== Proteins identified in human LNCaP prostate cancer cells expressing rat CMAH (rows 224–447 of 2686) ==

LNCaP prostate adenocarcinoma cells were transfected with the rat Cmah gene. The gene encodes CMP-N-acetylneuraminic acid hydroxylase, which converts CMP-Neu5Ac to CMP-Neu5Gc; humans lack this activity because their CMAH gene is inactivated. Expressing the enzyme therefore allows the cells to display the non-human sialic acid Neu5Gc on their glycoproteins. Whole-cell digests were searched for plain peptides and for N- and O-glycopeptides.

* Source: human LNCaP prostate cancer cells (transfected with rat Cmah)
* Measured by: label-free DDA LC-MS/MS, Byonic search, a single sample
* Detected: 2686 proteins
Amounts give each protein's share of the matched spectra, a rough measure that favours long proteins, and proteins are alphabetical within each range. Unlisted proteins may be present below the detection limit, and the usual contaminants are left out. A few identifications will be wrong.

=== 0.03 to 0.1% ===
* ABCC4 – ATP-binding cassette sub-family C member 4 [O15439]
* ACAA1 – 3-ketoacyl-CoA thiolase, peroxisomal [P09110]
* ACAD9 – Complex I assembly factor ACAD9, mitochondrial [Q9H845]
* ACOX1 – Peroxisomal acyl-coenzyme A oxidase 1 [Q15067]
* ACSL1 – Long-chain-fatty-acid--CoA ligase 1 [P33121]
* ACSL3 – Fatty acid CoA ligase Acsl3 [O95573]
* AFG3L2 – Mitochondrial inner membrane m-AAA protease component AFG3L2 [Q9Y4W6]
* AGK – Acylglycerol kinase, mitochondrial [Q53H12]
* AHCY – Adenosylhomocysteinase [P23526]
* AK2 – Adenylate kinase 2, mitochondrial [P54819]
* AK3 – GTP:AMP phosphotransferase AK3, mitochondrial [Q9UIJ7]
* AK4 – Adenylate kinase 4, mitochondrial [P27144]
* ALDH1B1 – Aldehyde dehydrogenase X, mitochondrial [P30837]
* ALDH3A2 – Aldehyde dehydrogenase family 3 member A2 [P51648]
* ALDH9A1 – 4-trimethylaminobutyraldehyde dehydrogenase [P49189]
* ANXA5 – Annexin A5 [P08758]
* ANXA6 – Annexin A6 [P08133]
* AP2A2 – AP-2 complex subunit alpha-2 [O94973]
* APEX1 – DNA repair nuclease/redox regulator APEX1 [P27695]
* APMAP – Adipocyte plasma membrane-associated protein [Q9HDC9]
* ARF1 – ADP-ribosylation factor 1 [P84077]
* ARG2 – Arginase-2, mitochondrial [P78540]
* ASAH1 – Acid ceramidase [Q13510]
* ATAD3A – ATPase family AAA domain-containing protein 3A [Q9NVI7]
* ATL3 – Atlastin-3 [Q6DD88]
* ATP13A1 – Endoplasmic reticulum transmembrane helix translocase [Q9HD20]
* ATP5F1C – ATP synthase F(1) complex subunit gamma, mitochondrial [P36542]
* ATP5PB – ATP synthase peripheral stalk subunit b, mitochondrial [P24539]
* ATP6V1A – V-type proton ATPase catalytic subunit A [P38606]
* BCAT2 – Branched-chain-amino-acid aminotransferase, mitochondrial [O15382]
* BCLAF1 – Bcl-2-associated transcription factor 1 [Q9NYF8]
* CCAR2 – Cell cycle and apoptosis regulator protein 2 [Q8N163]
* CCT2 – T-complex protein 1 subunit beta [P78371]
* CCT3 – T-complex protein 1 subunit gamma [P49368]
* CCT4 – T-complex protein 1 subunit delta [P50991]
* CCT5 – T-complex protein 1 subunit epsilon [P48643]
* CDC5L – Cell division cycle 5-like protein [Q99459]
* CDH1 – Cadherin-1 [P12830]
* CHD4 – Chromodomain-helicase-DNA-binding protein 4 [Q14839]
* CKMT1A – Creatine kinase U-type, mitochondrial [P12532]
* CLPX – ATP-dependent clpX-like chaperone, mitochondrial [O76031]
* COPA – Coatomer subunit alpha [P53621]
* COPB1 – Coatomer subunit beta [P53618]
* CPNE3 – Copine-3 [O75131]
* CPT1A – Carnitine O-palmitoyltransferase 1, liver isoform [P50416]
* CYC1 – Cytochrome c1, heme protein, mitochondrial [P08574]
* DAP3 – Small ribosomal subunit protein mS29 [P51398]
* DARS1 – Aspartate--tRNA ligase, cytoplasmic [P14868]
* DDOST – Dolichyl-diphosphooligosaccharide--protein glycosyltransferase 48 kDa subunit [P39656]
* DDX17 – Probable ATP-dependent RNA helicase DDX17 [Q92841]
* DECR1 – 2,4-dienoyl-CoA reductase [(3E)-enoyl-CoA-producing], mitochondrial [Q16698]
* DKC1 – H/ACA ribonucleoprotein complex subunit DKC1 [O60832]
* DLAT – Dihydrolipoyllysine-residue acetyltransferase component of pyruvate dehydrogenase complex, mitochondrial [P10515]
* DLST – Dihydrolipoyllysine-residue succinyltransferase component of 2-oxoglutarate dehydrogenase complex, mitochondrial [P36957]
* DNAJA3 – DnaJ homolog subfamily A member 3, mitochondrial [Q96EY1]
* DNM2 – Dynamin-2 [P50570]
* DPP7 – Dipeptidyl peptidase 2 [Q9UHL4]
* DSG2 – Desmoglein-2 [Q14126]
* EARS2 – Nondiscriminating glutamyl-tRNA synthetase EARS2, mitochondrial [Q5JPH6]
* ECI1 – Enoyl-CoA delta isomerase 1, mitochondrial [P42126]
* ECI2 – Enoyl-CoA delta isomerase 2 [O75521]
* EEF1A2 – Elongation factor 1-alpha 2 [Q05639]
* EEF1G – Elongation factor 1-gamma [P26641]
* EIF3A – Eukaryotic translation initiation factor 3 subunit A [Q14152]
* EIF3B – Eukaryotic translation initiation factor 3 subunit B [P55884]
* EIF3L – Eukaryotic translation initiation factor 3 subunit L [Q9Y262]
* EIF4A3 – Eukaryotic initiation factor 4A-III [P38919]
* ERLIN2 – Erlin-2 [O94905]
* FAAH – Fatty-acid amide hydrolase 1 [O00519]
* FAHD1 – Oxaloacetate tautomerase FAHD1, mitochondrial [Q6P587]
* FARSA – Phenylalanine--tRNA ligase alpha subunit [Q9Y285]
* FBL – rRNA 2'-O-methyltransferase fibrillarin [P22087]
* FECH – Ferrochelatase, mitochondrial [P22830]
* FKBP4 – Peptidyl-prolyl cis-trans isomerase FKBP4 [Q02790]
* FLOT1 – Flotillin-1 [O75955]
* FTSJ3 – pre-rRNA 2'-O-ribose RNA methyltransferase FTSJ3 [Q8IY81]
* GBA1 – Lysosomal acid glucosylceramidase [P04062]
* GDF15 – Growth/differentiation factor 15 [Q99988]
* GNL3 – Guanine nucleotide-binding protein-like 3 [Q9BVP2]
* GNS – N-acetylglucosamine-6-sulfatase [P15586]
* GOLGB1 – Golgin subfamily B member 1 [Q14789]
* GSR – Glutathione reductase, mitochondrial [P00390]
* GUSB – Beta-glucuronidase [P08236]
* H1-5 – Histone H1.5 [P16401]
* HEATR1 – HEAT repeat-containing protein 1 [Q9H583]
* HEXB – Beta-hexosaminidase subunit beta [P07686]
* HIBADH – 3-hydroxyisobutyrate dehydrogenase, mitochondrial [P31937]
* HMGCS2 – Hydroxymethylglutaryl-CoA synthase, mitochondrial [P54868]
* HNRNPF – Heterogeneous nuclear ribonucleoprotein F [P52597]
* HNRNPUL2 – Heterogeneous nuclear ribonucleoprotein U-like protein 2 [Q1KMD3]
* HSDL2 – Hydroxysteroid dehydrogenase-like protein 2 [Q6YN16]
* IARS1 – Isoleucine--tRNA ligase, cytoplasmic [P41252]
* IDH1 – Isocitrate dehydrogenase [NADP] cytoplasmic [O75874]
* IMPDH2 – Inosine-5'-monophosphate dehydrogenase 2 [P12268]
* IPO5 – Importin-5 [O00410]
* JUP – Junction plakoglobin [P14923]
* KHDRBS1 – KH domain-containing, RNA-binding, signal transduction-associated protein 1 [Q07666]
* KHSRP – Far upstream element-binding protein 2 [Q92945]
* KIF5B – Kinesin-1 heavy chain [P33176]
* LAMP1 – Lysosome-associated membrane glycoprotein 1 [P11279]
* LAP3 – Cytosol aminopeptidase [P28838]
* LDHB – L-lactate dehydrogenase B chain [P07195]
* LMAN2 – Vesicular integral-membrane protein VIP36 [Q12907]
* LMNB2 – Lamin-B2 [Q03252]
* LRBA – Lipopolysaccharide-responsive and beige-like anchor protein [P50851]
* LRRC59 – Leucine-rich repeat-containing protein 59 [Q96AG4]
* MAP4 – Microtubule-associated protein 4 [P27816]
* MAVS – Mitochondrial antiviral-signaling protein [Q7Z434]
* MDC1 – Mediator of DNA damage checkpoint protein 1 [Q14676]
* MMUT – Methylmalonyl-CoA mutase, mitochondrial [P22033]
* MTCH2 – Mitochondrial carrier homolog 2 [Q9Y6C9]
* MTDH – Protein LYRIC [Q86UE4]
* MTHFD1 – C-1-tetrahydrofolate synthase, cytoplasmic [P11586]
* NADK2 – NAD kinase 2, mitochondrial [Q4G0N4]
* NAGLU – Alpha-N-acetylglucosaminidase [P54802]
* NAT10 – RNA cytidine acetyltransferase [Q9H0A0]
* NCLN – BOS complex subunit NCLN [Q969V3]
* NCSTN – Nicastrin [Q92542]
* NDUFA10 – NADH dehydrogenase [ubiquinone] 1 alpha subcomplex subunit 10, mitochondrial [O95299]
* NDUFA9 – NADH dehydrogenase [ubiquinone] 1 alpha subcomplex subunit 9, mitochondrial [Q16795]
* NDUFS2 – NADH dehydrogenase [ubiquinone] iron-sulfur protein 2, mitochondrial [O75306]
* NDUFS3 – NADH dehydrogenase [ubiquinone] iron-sulfur protein 3, mitochondrial [O75489]
* NDUFV1 – NADH dehydrogenase [ubiquinone] flavoprotein 1, mitochondrial [P49821]
* NIPSNAP3A – Protein NipSnap homolog 3A [Q9UFN0]
* NME2 – Nucleoside diphosphate kinase B [P22392]
* NOP2 – 28S rRNA (cytosine(4447)-C(5))-methyltransferase [P46087]
* NPEPPS – Puromycin-sensitive aminopeptidase [P55786]
* NSF – Vesicle-fusing ATPase [P46459]
* NUP133 – Nuclear pore complex protein Nup133 [Q8WUM0]
* NUP155 – Nuclear pore complex protein Nup155 [O75694]
* NUP214 – Nuclear pore complex protein Nup214 [P35658]
* NUP93 – Nuclear pore complex protein Nup93 [Q8N1F7]
* OPA1 – Dynamin-like GTPase OPA1, mitochondrial [O60313]
* PA2G4 – Proliferation-associated protein 2G4 [Q9UQ80]
* PAICS – Bifunctional phosphoribosylaminoimidazole carboxylase/phosphoribosylaminoimidazole succinocarboxamide synthetase [P22234]
* PARK7 – Parkinson disease protein 7 [Q99497]
* PCBP1 – Poly(rC)-binding protein 1 [Q15365]
* PCCA – Propionyl-CoA carboxylase alpha chain, mitochondrial [P05165]
* PCYOX1 – Prenylcysteine oxidase 1 [Q9UHG3]
* PDHA1 – Pyruvate dehydrogenase E1 component subunit alpha, somatic form, mitochondrial [P08559]
* PDHB – Pyruvate dehydrogenase E1 component subunit beta, mitochondrial [P11177]
* PDS5B – Sister chromatid cohesion protein PDS5 homolog B [Q9NTI5]
* PFN1 – Profilin-1 [P07737]
* PGAM1 – Phosphoglycerate mutase 1 [P18669]
* PGAM5 – Serine/threonine-protein phosphatase PGAM5, mitochondrial [Q96HS1]
* PGD – 6-phosphogluconate dehydrogenase, decarboxylating [P52209]
* PGM2 – Phosphopentomutase [Q96G03]
* PPA1 – Inorganic pyrophosphatase [Q15181]
* PPP2R1A – Serine/threonine-protein phosphatase 2A 65 kDa regulatory subunit A alpha isoform [P30153]
* PRDX1 – Peroxiredoxin-1 [Q06830]
* PRDX2 – Peroxiredoxin-2 [P32119]
* PRDX3 – Thioredoxin-dependent peroxide reductase, mitochondrial [P30048]
* PRKCSH – Glucosidase 2 subunit beta [P14314]
* PRPF19 – Pre-mRNA-processing factor 19 [Q9UMS4]
* PSAT1 – Phosphoserine aminotransferase [Q9Y617]
* PSMC2 – 26S proteasome regulatory subunit 7 [P35998]
* PSMD2 – 26S proteasome non-ATPase regulatory subunit 2 [Q13200]
* PTGES2 – Prostaglandin E synthase 2 [Q9H7Z7]
* RAB11A – Ras-related protein Rab-11A [P62491]
* RACK1 – Small ribosomal subunit protein RACK1 [P63244]
* RAN – GTP-binding nuclear protein Ran [P62826]
* RANGAP1 – Ran GTPase-activating protein 1 [P46060]
* RARS1 – Arginine--tRNA ligase, cytoplasmic [P54136]
* RBM14 – RNA-binding protein 14 [Q96PK6]
* RBMX – RNA-binding motif protein, X chromosome [P38159]
* RPL13A – Large ribosomal subunit protein uL13 [P40429]
* RPL3 – Large ribosomal subunit protein uL3 [P39023]
* RPL7A – Large ribosomal subunit protein eL8 [P62424]
* RPLP0 – Large ribosomal subunit protein uL10 [P05388]
* RPS12 – Small ribosomal subunit protein eS12 [P25398]
* RPS3A – Small ribosomal subunit protein eS1 [P61247]
* RPS4X – Small ribosomal subunit protein eS4, X isoform [P62701]
* RRP12 – RRP12-like protein [Q5JTH9]
* SACM1L – Phosphatidylinositol-3-phosphatase SAC1 [Q9NTJ5]
* SCP2 – Sterol carrier protein 2 [P22307]
* SEC16A – Protein transport protein Sec16A [O15027]
* SEC23B – Protein transport protein Sec23B [Q15437]
* SEC63 – Translocation protein SEC63 homolog [Q9UGP8]
* SERPINB6 – Serpin B6 [P35237]
* SF3A1 – Splicing factor 3A subunit 1 [Q15459]
* SF3B2 – Splicing factor 3B subunit 2 [Q13435]
* SF3B3 – Splicing factor 3B subunit 3 [Q15393]
* SFXN1 – Sideroflexin-1 [Q9H9B4]
* SLC25A1 – Tricarboxylate transport protein, mitochondrial [P53007]
* SLC25A10 – Mitochondrial dicarboxylate carrier [Q9UBX3]
* SMARCA5 – SWI/SNF-related matrix-associated actin-dependent regulator of chromatin subfamily A member 5 [O60264]
* SON – Protein SON [P18583]
* SPRYD4 – SPRY domain-containing protein 4 [Q8WW59]
* SPTAN1 – Spectrin alpha chain, non-erythrocytic 1 [Q13813]
* SPTBN2 – Spectrin beta chain, non-erythrocytic 2 [O15020]
* SQOR – Sulfide:quinone oxidoreductase, mitochondrial [Q9Y6N5]
* SRSF1 – Serine/arginine-rich splicing factor 1 [Q07955]
* SSBP1 – Single-stranded DNA-binding protein, mitochondrial [Q04837]
* STIP1 – Stress-induced-phosphoprotein 1 [P31948]
* STOML2 – Stomatin-like protein 2, mitochondrial [Q9UJZ1]
* SUCLG2 – Succinate--CoA ligase [GDP-forming] subunit beta, mitochondrial [Q96I99]
* SYNCRIP – Heterogeneous nuclear ribonucleoprotein Q [O60506]
* SYNE2 – Nesprin-2 [Q8WXH0]
* TALDO1 – Transaldolase [P37837]
* TARS1 – Threonine--tRNA ligase 1, cytoplasmic [P26639]
* TCP1 – T-complex protein 1 subunit alpha [P17987]
* THRAP3 – Thyroid hormone receptor-associated protein 3 [Q9Y2W1]
* TIMM44 – Mitochondrial import inner membrane translocase subunit TIM44 [O43615]
* TJP1 – Tight junction protein 1 [Q07157]
* TKFC – Triokinase/FMN cyclase [Q3LXA3]
* TKT – Transketolase [P29401]
* TLN1 – Talin-1 [Q9Y490]
* TMED10 – Transmembrane emp24 domain-containing protein 10 [P49755]
* TMPO – Lamina-associated polypeptide 2, isoforms beta/gamma [P42167]
* TOP1 – DNA topoisomerase 1 [P11387]
* TOP2B – DNA topoisomerase 2-beta [Q02880]
* TPI1 – Triosephosphate isomerase [P60174]
* TPP1 – Tripeptidyl-peptidase 1 [O14773]
* UBAP2L – Ubiquitin-associated protein 2-like [Q14157]
* UGDH – UDP-glucose 6-dehydrogenase [O60701]
* UGGT1 – UDP-glucose:glycoprotein glucosyltransferase 1 [Q9NYU2]
* USP5 – Ubiquitin carboxyl-terminal hydrolase 5 [P45974]
* UTRN – Utrophin [P46939]
* VARS1 – Valine--tRNA ligase [P26640]
* VCL – Vinculin [P18206]
* XPO1 – Exportin-1 [O14980]
* YARS2 – Tyrosine--tRNA ligase, mitochondrial [Q9Y2Z4]
* YBX1 – Y-box-binding protein 1 [P67809]
* YWHAZ – 14-3-3 protein zeta/delta [P63104]